== Positive-mode LC-MS metabolite profile of plasma from unirradiated female rats ==

These female rats were controls in a study of whole-thorax X-ray irradiation: they received chloral hydrate anesthesia but no radiation. Plasma collected about 5 hours later was extracted with acetonitrile and measured by reversed-phase LC-MS in positive ion mode. This mode detects choline-containing lipids, amino acids and acylcarnitines well.

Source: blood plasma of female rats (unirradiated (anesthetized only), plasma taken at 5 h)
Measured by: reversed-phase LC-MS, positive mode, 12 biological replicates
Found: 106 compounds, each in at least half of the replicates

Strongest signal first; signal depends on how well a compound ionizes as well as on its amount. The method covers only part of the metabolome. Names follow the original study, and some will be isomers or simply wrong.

LPC 18:2; LPC 16:0; PC 40:6; PC 38:5; PC 36:3; Indole; Phenylalanine; Tryptophan; PC 36:5; 3-Aminobutyric acid; PC 34:3; PC 40:8; CAR 2:0; PC 38:7; LPC O-18:0; LPC 20:3; PC O-38:4; 3-Hydroxyanthranilic acid.
Hydroxyproline; Leucine; CAR 4:0; PC O-36:5; PC 39:4; Valine; CAR 3:0; PC 34:0; PC 35:1; Proline; Tyrosine; LPC O-18:1; Carnitine; LPE 18:0; Quinolinic acid; CAR 5:0; Hippuric acid; Glutamine.
LPE 16:0; Lysine; Serotonin; PC O-36:6; CAR 16:0; CAR 18:1; PC 31:0; PE 38:4; PC 38:1; Cytosine; Kynurenic acid; Histidine; Methionine; Betaine; Asparagine; Adenine; CAR 18:2; Arginine.
4-Hydroxybenzaldehyde; CAR 14:0; Kynurenine; CAR 6:0; CAR 14:1; Pipecolic acid; Piperidine; 2-Aminooctanoic acid; CAR 16:1; PE 36:4; Prolyl-leucine; CAR 8:1; CAR 10:1; CAR 18:0; Creatinine; PE 36:3; Glycine; CAR 12:0.
PE 36:5; CAR 14:2; Choline; CAR 10:0; Threonine; Taurine; 5-Hydroxyindole; Spermine; CAR 8:0; CAR 12:1; CAR 13:1; Aspartic acid; CAR 16:2; Alanine; LPE 17:0; CAR 15:0; Pantothenic acid; CAR 20:4.
Citrulline; Ornithine; CAR 16:3; CAR 10:2; 3-Hydroxykynurenine; CAR 20:1; CAR 6:1; CAR 18:3; Melatonin; 4-Pyridoxic acid; FA 22:5; CAR 16:4; Serine; Cholic acid; CAR 20:0; CAR 9:1.

Lysophosphatidylcholines (LPC 18:2, LPC 16:0) and phosphatidylcholines such as PC 40:6 and PC 38:5 lead the list, reflecting how strongly choline lipids respond in positive-mode electrospray. Acylcarnitines of many chain lengths are detected, with acetylcarnitine (CAR 2:0) the highest among them.